SM 36:2

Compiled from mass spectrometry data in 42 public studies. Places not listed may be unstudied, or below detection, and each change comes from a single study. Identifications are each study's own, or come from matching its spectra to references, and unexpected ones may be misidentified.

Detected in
blood plasma (Homo sapiens); 9 studies
retina (Mus musculus); 4 studies
blood plasma (Mus musculus); 4 studies
blood serum (Homo sapiens); 3 studies
sciatic nerve (Mus musculus); 3 studies
Huh-7 Lok cells (Homo sapiens); 2 studies
liver (Mus musculus); 2 studies
lung airways (Mus musculus); 2 studies
eggs (Aedes albopictus); 1 study
blood plasma (Canis lupus familiaris); 1 study
Huh7 cells (Homo sapiens); 1 study
subcutaneous adipose tissue (Homo sapiens); 1 study
GSC 8-11 cells (Homo sapiens); 1 study
pancreatic cyst fluid (Homo sapiens); 1 study
skeletal muscle (Homo sapiens); 1 study
muscle (Homo sapiens); 1 study
umbilical cord blood plasma (Homo sapiens); 1 study
cord blood plasma (Homo sapiens); 1 study
adipose stem cells (Homo sapiens); 1 study
Hep3B cells (Homo sapiens); 1 study
glioblastoma stem cells (Homo sapiens); 1 study
A549 cells (Homo sapiens); 1 study
embryonic fibroblasts (Mus musculus); 1 study
embryonic stem cells (Mus musculus); 1 study
induced pluripotent stem cells (Mus musculus); 1 study
dorsal root ganglion (Mus musculus); 1 study
skeletal muscle (Mus musculus); 1 study
kidney (Mus musculus); 1 study
paw skin (Mus musculus); 1 study
choroid/RPE (Mus musculus); 1 study
blood plasma (Rattus norvegicus); 1 study
supraspinatus muscle (Rattus norvegicus); 1 study
distal colon (Rattus norvegicus); 1 study
colon (Rattus norvegicus); 1 study
intestinal neoplasm (Rattus norvegicus); 1 study

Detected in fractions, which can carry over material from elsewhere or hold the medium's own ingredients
blood plasma, lipoprotein fractions (Mus musculus); 1 study

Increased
1 month vs baseline on the Ornish diet — plasma of obese postmenopausal breast cancer survivors on the Ornish diet weight-loss program — 1.6× (n=10)
high-fat diet vs control diet, at 16 weeks — blood plasma of male C57BL/6 mice — 3.5× (n=10)
high-fat diet vs control diet, at 24 weeks — blood plasma of male C57BL/6 mice — 2.8× (n=8)
infarct region 7 days after ischemia/reperfusion vs sham control — left ventricle heart tissue of mice — 3.2× (n=6)
oleic acid (24 h) vs basal medium, in wild-type PNPLA3 cells — human Hep3B cells expressing wild-type PNPLA3 — 1.7× (n=12)
oleic acid (24 h) vs basal medium, in PNPLA3(I148M) cells — human Hep3B cells expressing PNPLA3(I148M) — 1.9× (n=12)
high fat diet vs low fat diet, both with vehicle — liver of adult male C57BL/6J mice — 1.8× (n=12)

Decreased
diet reversal to 10% fat vs continued high-fat diet, at 24 weeks — blood plasma of male C57BL/6 mice — 2.5× (n=8)
diet reversal to 10% fat vs continued high-fat diet, both with streptozotocin, at 24 weeks — blood plasma of male C57BL/6 mice — 2.3× (n=9)
fish oil vs no fish oil, both with AOM — colon of rats — 2.1× (n=3)
tumor vs no tumor, without fish oil — distal colon of rats — 4.7× (n=3)
CMPD1 (25 µM, 14 days) persister cells vs untreated parent cells — human RKI1 patient-derived glioblastoma stem cells — 12× (n=3)
house dust mite sensitization vs saline, filtered air — microdissected lung airways of adult male BALB/c mice — 1.7× (n=8)